Title: Endogenous peptides in serum from healthy men before a meal (Homo sapiens)

Blood serum was collected from healthy adult men before a meal, as the baseline of a time course following digestion. Native peptides below about 10 kDa were separated from serum proteins by ultrafiltration under denaturing conditions and desalted, then identified without any enzyme digestion. The peptides therefore come from protein breakdown in the body and during sample handling, not from a laboratory digest. Serum forms after blood clots, so clotting and platelet activation contribute to its content.

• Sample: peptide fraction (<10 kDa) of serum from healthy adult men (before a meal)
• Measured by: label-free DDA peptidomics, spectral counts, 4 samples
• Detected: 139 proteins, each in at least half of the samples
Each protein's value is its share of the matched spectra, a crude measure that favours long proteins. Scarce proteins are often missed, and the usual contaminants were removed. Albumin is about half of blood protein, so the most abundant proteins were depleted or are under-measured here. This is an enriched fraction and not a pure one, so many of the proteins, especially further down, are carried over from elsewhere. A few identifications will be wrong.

1. FGA – Fibrinogen alpha chain; 38%, known location: secreted
2. FGB – Fibrinogen beta chain; 5.6%, known location: secreted
3. TMSB4X – Thymosin beta-4; 5.3%, known location: cytoplasm and cytoskeleton
4. CAVIN2 – Caveolae-associated protein 2; 3.9%, known location: cytoplasm and cytosol
5. ZYX – Zyxin; 3.8%, known location: cytoplasm and cytoskeleton
6. TLN1 – Talin-1; 3.4%, known location: cell projection and ruffle membrane
7. CALD1 – Caldesmon; 2.4%, known location: cytoplasm and cytoskeleton
8. PDLIM1 – PDZ and LIM domain protein 1; 2.3%, known location: cytoplasm and cytoskeleton
9. KNG1 – Kininogen-1; 2%, known location: secreted and extracellular space
10. ITIH4 – Inter-alpha-trypsin inhibitor heavy chain H4; 1.9%, known location: secreted
11. ACTG1 – Actin, cytoplasmic 2; 1.6%, known location: cytoplasm and cytoskeleton
12. TUBA1A – Tubulin alpha-1A chain; 1.5%, known location: cytoplasm and cytoskeleton
13. SNCA – Alpha-synuclein; 1.5%, known location: cytoplasm and membrane
14. C4A – Complement C4-A; 1.4%, known location: secreted and synapse
15. CAP1 – Adenylyl cyclase-associated protein 1; 1.3%, known location: cell membrane
16. C3 – Complement C3; 1.3%, known location: secreted and cell surface
17. CTTN – Src substrate cortactin; 1.3%, known location: cytoplasm and cytoskeleton
18. TUBB1 – Tubulin beta-1 chain; 1.3%, known location: cytoplasm and cytoskeleton
19. LASP1 – LIM and SH3 domain protein 1; 0.93%, known location: cytoplasm and cell cortex
20. MSN – Moesin; 0.82%, known location: cell membrane and cytoplasm
21. SRGN – Serglycin; 0.77%, known location: cytoplasmic granule and cytolytic granule
22. TPM4 – Tropomyosin alpha-4 chain; 0.72%, known location: cytoplasm and cytoskeleton
23. MYH9 – Myosin-9; 0.67%, known location: cytoplasm and cytoskeleton
24. AHSG – Alpha-2-HS-glycoprotein; 0.62%, detected in 3 of 4, known location: secreted
25. NEXN – Nexilin; 0.57%, known location: cytoplasm and cytoskeleton
26. SERPINA1 – Alpha-1-antitrypsin; 0.48%, known location: secreted and endoplasmic reticulum
27. PECAM1 – Platelet endothelial cell adhesion molecule; 0.45%, known location: cell membrane and membrane raft
28. F2 – Prothrombin; 0.43%, known location: secreted and extracellular space
29. PDLIM7 – PDZ and LIM domain protein 7; 0.42%, known location: cytoplasm and cytoskeleton
30. F5 – Coagulation factor V; 0.38%, known location: secreted
31. VASP – Vasodilator-stimulated phosphoprotein; 0.36%, known location: cytoplasm and cytoskeleton
32. MAPRE1 – Microtubule-associated protein RP/EB family member 1; 0.32%, detected in 3 of 4, known location: cytoplasm and cytoskeleton
33. DBN1 – Drebrin; 0.32%, known location: cytoplasm and cell projection
34. DMTN – Dematin; 0.28%, known location: cytoplasm and cytosol
35. SNAP23 – Synaptosomal-associated protein 23; 0.26%, detected in 3 of 4, known location: cell membrane and synapse
36. WBP2 – WW domain-binding protein 2; 0.25%, detected in 3 of 4, known location: cytoplasm and nucleus
37. CSRP1 – Cysteine and glycine-rich protein 1; 0.24%, known location: nucleus
38. CAPNS1 – Calpain small subunit 1; 0.23%, known location: cytoplasm and cell membrane
39. APOA1 – Apolipoprotein A-I; 0.23%, known location: secreted
40. TJP2 – Tight junction protein 2; 0.23%, detected in 3 of 4, known location: cell junction and adherens junction
41. FYB1 – FYN-binding protein 1; 0.22%, known location: cytoplasm and nucleus
42. TUBB – Tubulin beta chain; 0.22%, known location: cytoplasm and cytoskeleton
43. MMRN1 – Multimerin-1; 0.22%, known location: secreted
44. DBNL – Drebrin-like protein; 0.2%, known location: cytoplasm and cytoskeleton
45. APOE – Apolipoprotein E; 0.2%, known location: secreted and extracellular space
46. PPBP – Platelet basic protein; 0.19%, known location: secreted
47. PLXDC2 – Plexin domain-containing protein 2; 0.19%, known location: membrane
48. ARHGDIB – Rho GDP-dissociation inhibitor 2; 0.19%, detected in 3 of 4, known location: cytoplasm and cytosol
49. FBN1 – Fibrillin-1; 0.19%, detected in 2 of 4, known location: secreted and extracellular space
50. FLNA – Filamin-A; 0.19%, detected in 3 of 4, known location: cytoplasm and cell cortex
51. EMD – Emerin; 0.18%, known location: nucleus
52. VAMP8 – Vesicle-associated membrane protein 8; 0.18%, known location: lysosome and early endosome membrane
53. VSIR – V-type immunoglobulin domain-containing suppressor of T-cell activation; 0.17%, known location: cell membrane
54. LGALSL – Galectin-related protein; 0.17%, detected in 3 of 4
55. LRBA – Lipopolysaccharide-responsive and beige-like anchor protein; 0.17%, known location: cell membrane and endoplasmic reticulum
56. HSPB1 – Heat shock protein beta-1; 0.17%, known location: cytoplasm and nucleus
57. HCLS1 – Hematopoietic lineage cell-specific protein; 0.17%, detected in 3 of 4, known location: membrane and cytoplasm
58. EEF1A1 – Elongation factor 1-alpha 1; 0.16%, detected in 3 of 4, known location: cytoplasm and nucleus
59. FCER1G – High affinity immunoglobulin epsilon receptor subunit gamma; 0.16%, known location: cell membrane
60. ARHGAP6 – Rho GTPase-activating protein 6; 0.16%, known location: cytoplasm
61. TMSB10 – Thymosin beta-10; 0.15%, known location: cytoplasm and cytoskeleton
62. MYADM – Myeloid-associated differentiation marker; 0.15%, known location: membrane
63. LRRFIP1 – Leucine-rich repeat flightless-interacting protein 1; 0.15%, detected in 3 of 4, known location: nucleus and cytoplasm
64. TAGLN2 – Transgelin-2; 0.14%
65. GSN – Gelsolin; 0.13%, detected in 3 of 4, known location: cytoplasm and cytoskeleton
66. LTBP2 – Latent-transforming growth factor beta-binding protein 2; 0.13%, known location: secreted and extracellular space
67. TPM1 – Tropomyosin alpha-1 chain; 0.13%, known location: cytoplasm and cytoskeleton
68. RTN4 – Reticulon-4; 0.13%, known location: endoplasmic reticulum and cell membrane
69. PARVB – Beta-parvin; 0.13%, known location: cell junction and focal adhesion
70. TMEM40 – Transmembrane protein 40; 0.13%, detected in 3 of 4, known location: membrane
71. NRGN – Neurogranin; 0.11%
72. DOK1 – Docking protein 1; 0.11%, detected in 2 of 4, known location: cytoplasm and nucleus
73. PDLIM5 – PDZ and LIM domain protein 5; 0.11%, detected in 2 of 4, known location: postsynaptic density and presynapse
74. DIAPH1 – Protein diaphanous homolog 1; 0.11%, detected in 2 of 4, known location: cell membrane and cell projection
75. EIF4H – Eukaryotic translation initiation factor 4H; 0.11%, known location: cytoplasm and perinuclear region
76. WDR44 – WD repeat-containing protein 44; 0.1%, detected in 3 of 4, known location: cytoplasm and cytosol
77. LCP2 – Lymphocyte cytosolic protein 2; 0.1%, known location: cytoplasm
78. ATL3 – Atlastin-3; 0.1%, detected in 3 of 4, known location: endoplasmic reticulum
79. FHOD1 – FH1/FH2 domain-containing protein 1; 0.1%, known location: cytoplasm and cytoskeleton
80. VTN – Vitronectin; 0.1%, known location: secreted and extracellular space
81. BIN2 – Bridging integrator 2; 0.1%, known location: cytoplasm and cell projection
82. FERMT3 – Fermitin family homolog 3; 0.1%, detected in 3 of 4, known location: cell projection and podosome
83. LTBP1 – Latent-transforming growth factor beta-binding protein 1; 0.099%, detected in 3 of 4, known location: secreted and extracellular space
84. ARHGAP18 – Rho GTPase-activating protein 18; 0.097%, known location: cytoplasm
85. FGG – Fibrinogen gamma chain; 0.095%, detected in 3 of 4, known location: secreted
86. APOC3 – Apolipoprotein C-III; 0.084%, detected in 3 of 4, known location: secreted
87. SYTL4 – Synaptotagmin-like protein 4; 0.084%, detected in 3 of 4, known location: membrane and cell membrane
88. MAGED2 – Melanoma-associated antigen D2; 0.079%
89. ALB – Albumin; 0.079%, known location: secreted
90. SRC – Proto-oncogene tyrosine-protein kinase Src; 0.079%, known location: cell membrane and mitochondrion
91. F9 – Coagulation factor IX; 0.079%, known location: secreted
92. PCBP2 – Poly(rC)-binding protein 2; 0.079%, known location: nucleus and cytoplasm
93. IGFBP5 – Insulin-like growth factor-binding protein 5; 0.075%, known location: secreted and cytoplasm
94. TUBA1C – Tubulin alpha-1C chain; 0.074%, detected in 3 of 4, known location: cytoplasm and cytoskeleton
95. DAP – Death-associated protein 1; 0.074%, detected in 3 of 4
96. SEPTIN2 – Septin-2; 0.074%, detected in 3 of 4, known location: cytoplasm and cytoskeleton
97. MPP1 – 55 kDa erythrocyte membrane protein; 0.068%, known location: cell membrane and cell projection
98. ACTN1 – Alpha-actinin-1; 0.068%, known location: cytoplasm and cytoskeleton
99. PCBP1 – Poly(rC)-binding protein 1; 0.068%, known location: nucleus and cytoplasm
100. F13A1 – Coagulation factor XIII A chain; 0.068%, known location: cytoplasm and secreted
101. VIM – Vimentin; 0.067%, detected in 3 of 4, known location: cytoplasm and cytoskeleton
102. LPP – Lipoma-preferred partner; 0.067%, detected in 3 of 4, known location: nucleus and cytoplasm
103. MAVS – Mitochondrial antiviral-signaling protein; 0.067%, detected in 3 of 4, known location: mitochondrion and peroxisome
104. CNN2 – Calponin-2; 0.067%, detected in 3 of 4
105. STIM1 – Stromal interaction molecule 1; 0.065%, detected in 2 of 4, known location: cell membrane and endoplasmic reticulum
106. ESAM – Endothelial cell-selective adhesion molecule; 0.064%, detected in 2 of 4, known location: cell junction and adherens junction
107. CASS4 – Cas scaffolding protein family member 4; 0.064%, known location: cytoplasm and cytoskeleton
108. SLAIN2 – SLAIN motif-containing protein 2; 0.064%, detected in 3 of 4, known location: cytoplasm and cytoskeleton
109. NHERF1 – Na(+)/H(+) exchange regulatory cofactor NHE-RF1; 0.063%, detected in 2 of 4, known location: cytoplasm and apical cell membrane
110. TTR – Transthyretin; 0.057%, detected in 3 of 4, known location: secreted and cytoplasm
111. ARRB1 – Beta-arrestin-1; 0.057%, detected in 3 of 4, known location: cytoplasm and nucleus
112. VAMP1 – Vesicle-associated membrane protein 1; 0.057%, detected in 3 of 4, known location: cytoplasmic vesicle and secretory vesicle
113. CNST – Consortin; 0.057%, detected in 3 of 4, known location: cell membrane and Golgi
114. ERBIN – Erbin; 0.054%, detected in 3 of 4, known location: cell junction and hemidesmosome
115. ADD3 – Gamma-adducin; 0.053%, detected in 3 of 4, known location: cytoplasm and cytoskeleton
116. PKM – Pyruvate kinase PKM; 0.053%, detected in 3 of 4, known location: cytoplasm and nucleus
117. RTN3 – Reticulon-3; 0.053%, detected in 3 of 4, known location: endoplasmic reticulum and Golgi
118. CLU – Clusterin; 0.053%, detected in 3 of 4, known location: secreted and cytoplasm
119. CPN1 – Carboxypeptidase N catalytic chain; 0.053%, detected in 3 of 4, known location: secreted and extracellular space
120. TPM3 – Tropomyosin alpha-3 chain; 0.043%, detected in 2 of 4, known location: cytoplasm and cytoskeleton
121. EPS15L1 – Epidermal growth factor receptor substrate 15-like 1; 0.036%, detected in 2 of 4, known location: cell membrane and nucleus
122. RGCC – Regulator of cell cycle RGCC; 0.036%, detected in 2 of 4, known location: cytoplasm and nucleus
123. CRACD – Capping protein-inhibiting regulator of actin dynamics; 0.036%, detected in 2 of 4, known location: cytoplasm and cytosol
124. PLEKHO2 – Pleckstrin homology domain-containing family O member 2; 0.036%, detected in 2 of 4
125. PPP1R12A – Protein phosphatase 1 regulatory subunit 12A; 0.036%, detected in 2 of 4, known location: cytoplasm and cytoskeleton
126. SLC2A3 – Solute carrier family 2, facilitated glucose transporter member 3; 0.036%, detected in 2 of 4, known location: cell membrane and perikaryon
127. ARHGDIA – Rho GDP-dissociation inhibitor 1; 0.036%, detected in 2 of 4, known location: cytoplasm
128. GP1BB – Platelet glycoprotein Ib beta chain; 0.032%, detected in 2 of 4, known location: membrane
129. DNM1L – Dynamin-1-like protein; 0.032%, detected in 2 of 4, known location: cytoplasm and cytosol
130. ADD1 – Alpha-adducin; 0.032%, detected in 2 of 4, known location: cytoplasm and cytoskeleton
131. PTK2 – Focal adhesion kinase 1; 0.032%, detected in 2 of 4, known location: cell junction and focal adhesion
132. H1-2 – Histone H1.2; 0.031%, detected in 2 of 4, known location: nucleus and chromosome
133. A2M – Alpha-2-macroglobulin; 0.031%, detected in 2 of 4, known location: secreted
134. PFKP – ATP-dependent 6-phosphofructokinase, platelet type; 0.021%, detected in 2 of 4, known location: cytoplasm
135. VCL – Vinculin; 0.021%, detected in 2 of 4, known location: cell membrane and cell junction
136. C1orf198 – Uncharacterized protein C1orf198; 0.021%, detected in 2 of 4, known location: cytoplasm
137. DCTN1 – Dynactin subunit 1; 0.021%, detected in 2 of 4, known location: cytoplasm and cytoskeleton
138. H1-4 – Histone H1.4; 0.021%, detected in 2 of 4, known location: nucleus and chromosome
139. PYGB – Glycogen phosphorylase, brain form; 0.021%, detected in 2 of 4

Fibrinogen alpha chain dominates, consistent with the fibrinopeptides cleaved off by thrombin during clotting. Much of the rest comes from platelet cytoskeletal and granule proteins such as thymosin beta-4, zyxin, talin-1, PDLIM1, tubulin beta-1, serglycin and platelet basic protein, which are released when platelets activate in the clotting tube. Because the values are each protein's share of the identified peptide spectra, not amounts, the ranking reflects which proteins shed small peptides, not protein abundance in blood, which is why albumin and immunoglobulins do not lead the list.